## Human plasma lipids 4 hours after a borage oil meal compared with fasting

In a blinded crossover study, healthy adults ate a meal made with borage oil, a rich source of gamma-linolenic acid (18:3n-6). Their plasma lipids 4 h later were compared with fasting levels by reversed-phase LC-MS. In the hours after a meal, dietary triacylglycerols circulate in chylomicrons.

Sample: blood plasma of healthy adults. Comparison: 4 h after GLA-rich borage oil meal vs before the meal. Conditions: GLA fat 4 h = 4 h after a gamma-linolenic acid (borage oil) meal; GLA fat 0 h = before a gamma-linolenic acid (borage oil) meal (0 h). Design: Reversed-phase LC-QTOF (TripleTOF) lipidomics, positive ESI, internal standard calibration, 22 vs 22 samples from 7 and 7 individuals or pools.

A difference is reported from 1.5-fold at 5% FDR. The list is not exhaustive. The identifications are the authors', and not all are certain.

Of 268 compounds compared, 56 were higher and none lower in “GLA fat 4 h” than in “GLA fat 0 h”.

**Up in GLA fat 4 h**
TG 54:9: 1100x; TG 48:5: 210x; TG 48:6: 180x; TG 54:8: 140x; TG 42:2: 140x; TG 42:3: 120x; TG 60:4: 62x; TG 46:5: 37x; DG 36:6: 37x; TG 60:5: 36x; TG 50:6: 35x; TG 48:4: 32x; TG 46:4: 32x.
TG 58:3: 30x; TG 46:3: 30x; TG 58:4: 29x; DG 36:5: 27x; TG 44:2: 26x; TG 42:1: 26x; TG 62:4: 22x; TG 56:10: 21x; TG 60:3: 20x; TG 64:4: 17x; TG 64:3: 17x; TG 40:1: 16x; TG 62:3: 15x.
TG 58:5: 14x; TG 54:7: 14x; TG 52:6: 13x; TG 60:6: 12x; TG 58:2: 12x; TG 46:2: 12x; TG 50:5: 9.6x; TG 56:9: 9.3x; TG 44:1: 7.7x; TG 48:3: 7.1x; TG 56:2: 6.6x; TG 62:2: 6.4x; TG 60:2: 6.2x.
TG 52:5: 6x; TG 46:1: 5x; TG 56:1: 4.7x; TG 56:3: 4.4x; TG 51:5: 4.4x; TG 59:3: 4.4x; TG 40:0: 4.2x; TG 44:0: 4.1x; TG 42:0: 4x; TG 54:6: 3.9x; TG 56:4: 3.7x; LPC 18:3: 3.7x; DG 36:4: 3.6x.
TG 58:1: 3.2x; TG 58:6: 2.8x; PC 34:3: 1.9x; LPE 18:2: 1.7x.

TG 54:9 rises the most, consistent with a triacylglycerol carrying three 18:3 chains, followed by TG 48:5, TG 48:6 and TG 54:8. DG 36:6 and DG 36:5 also increase. Short-chain species such as TG 42:2 and TG 42:3 rise here too. The 22 samples per group are repeat test days from 7 individuals, not 22 separate people.